# BHMT2, S-methylmethionine--homocysteine S-methyltransferase BHMT2, Homo sapiens

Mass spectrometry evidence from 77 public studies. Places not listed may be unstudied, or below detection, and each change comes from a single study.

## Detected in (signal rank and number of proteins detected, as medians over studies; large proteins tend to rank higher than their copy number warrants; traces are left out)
* kidney tubules [no. 13 of 5000 (1 study)]
* kidney tubulointerstitium [no. 320 of 6800 (1 study)]
* liver [no. 310 of 4700 (19 studies, middle half 220 to 630)]
* primary hepatocytes [no. 390 of 4900 (3 studies, 16 to 470)]
* hepatocytes [no. 420 of 3500 (7 studies, 320 to 810)]
* bile [no. 330 of 2000 (2 studies, 200 to 460)]
* kidney cortex [no. 580 of 4600 (2 studies, 210 to 940)]
* kidney [no. 490 of 2700 (10 studies, middle half 400 to 550)]
* hepatocyte spheroids [no. 680 of 3200 (3 studies, 600 to 830)]
* glomeruli [no. 730 of 3100 (2 studies, 130 to 1300)]
* tubulointerstitium [no. 520 of 1300 (1 study)]
* liver spheroids [no. 880 of 3600 (2 studies, 690 to 1100)]
* metastatic pancreatic ductal adenocarcinoma tumor [no. 1300 of 7000 (1 study)]
* urine [no. 710 of 2100 (4 studies, 120 to 1400)]
* urinary bladder [no. 1200 of 3100 (2 studies, 390 to 2000)]
* HepaRG cells [no. 1500 of 2300 (2 studies, 1400 to 1500)]
* HepG2 cells [no. 4100 of 8200 (3 studies, 2900 to 4400)]
* liver metastasis [no. 3900 of 7000 (1 study)]
* midbrain organoids [no. 3900 of 6300 (1 study)]
* telencephalic organoids [no. 4000 of 5900 (1 study)]

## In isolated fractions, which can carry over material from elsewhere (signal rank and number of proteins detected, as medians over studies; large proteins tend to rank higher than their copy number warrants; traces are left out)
* liver, RIPA-soluble fraction [no. 37 of 2200 (1 study)]
* liver, RIPA-insoluble fraction [no. 61 of 1600 (1 study)]
* urine, extracellular vesicles [no. 160 of 1700 (4 studies, 130 to 840)]
* primary hepatocytes, culture medium [no. 170 of 870 (1 study)]
* kidney tubulointerstitium, extracellular matrix-enriched fraction [no. 260 of 1500 (1 study)]
* blood serum, depleted of abundant proteins [no. 250 of 1200 (1 study)]
* liver, low-speed pellet [no. 910 of 3600 (1 study)]

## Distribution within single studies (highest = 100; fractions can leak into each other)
* hepatocytes 100, Kupffer cells 4
* HuH-1 cells 100, Huh7 cells 17, HepG2 cells 16, HuH-6 cells 6, down to HLF cells 1
* HuH-1 cells 100, Huh7 cells 16, HepG2 cells 16, Huh-6 cells 6, down to HLF cells 1

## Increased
* COVID-19 patients vs healthy controls, in high-abundance-protein-depleted serum from adult humans: 1.5× (n=7)
* JMJD5 (KDM8) knockout vs wild type, in human HepG2 cells: 2.9× (n=3)
* hepatocellular carcinoma vs intrahepatic cholangiocarcinoma on normal liver, in fresh-frozen tumour tissue from patients with liver or bile duct cancers: 6.8× (n=6)
* rosiglitazone vs DMSO (4 days), in in vitro differentiated human SGBS adipocytes: 2.5× (n=4)
* 10 µM TBBPS vs DMSO (4 days), in in vitro differentiated human SGBS adipocytes: 2× (n=4)
* 10 µM TCBPS vs DMSO (4 days), in in vitro differentiated human SGBS adipocytes: 2.2× (n=4)
* rosiglitazone vs DMSO (8 days), in in vitro differentiated human SGBS adipocytes: 2.9× (n=3); this study has 2 more such comparisons
* recipients 4 weeks after transplantation vs donors before transplantation, in urine of people in living kidney transplantation: 2.8× (n=23)

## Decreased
* high-dose deoxynivalenol vs DMSO vehicle, in differentiated human HepaRG hepatocyte-like cells: quantified only in DMSO control (n=4)
* serum-free substitute vs fetal bovine serum at seeding, 1 week culture, in 3D spheroids of primary human hepatocytes: 1.7× (n=4)
* chromophobe renal cell carcinoma tumour vs adjacent healthy kidney tissue, in adjacent non-tumour kidney tissue from patients with chromophobe renal cell carcinoma: quantified only in healthy kidney (n=10)
* diabetic kidney disease vs non-diseased kidney, in formalin-fixed paraffin-embedded kidney explant tissue from humans: 1.9× (n=5)
* hepatocellular carcinoma tumor vs adjacent non-tumor tissue, in liver tissue from patients with hepatocellular carcinoma: 6.4× (n=124)
* hepatocellular carcinoma tumor vs matched adjacent non-tumor tissue, in liver tissue of hepatocellular carcinoma patients: 4× (n=8)
* lymphocyte-rich hepatocellular carcinoma vs adjacent normal tissue, in formalin-fixed paraffin-embedded liver tissue from patients with hepatocellular carcinoma: 3.1× (n=13)
* severe alcohol-related hepatitis vs healthy liver, in RIPA-soluble protein fraction of human liver tissue: 4.1× (n=11)
* severe alcohol-related hepatitis vs alcohol-related cirrhosis, in RIPA-soluble protein fraction of human liver tissue: 2.6× (n=12)
* severe alcohol-related hepatitis vs healthy liver, in RIPA-insoluble protein fraction of human liver tissue: 1.8× (n=11)
* 10 µM TBBPA vs DMSO (8 days), in in vitro differentiated human SGBS adipocytes: 1.7× (n=4)

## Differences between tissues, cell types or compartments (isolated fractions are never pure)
* hepatic stellate cells vs hepatocytes, in Homo sapiens: quantified only in Hepatocytes (n=3)
* HepG2 cells vs PH5CH hepatocytes, in Homo sapiens: 22× higher (n=3)
* liver sinusoidal endothelial cells vs hepatocytes, in Homo sapiens: quantified only in Hepatocytes (n=3)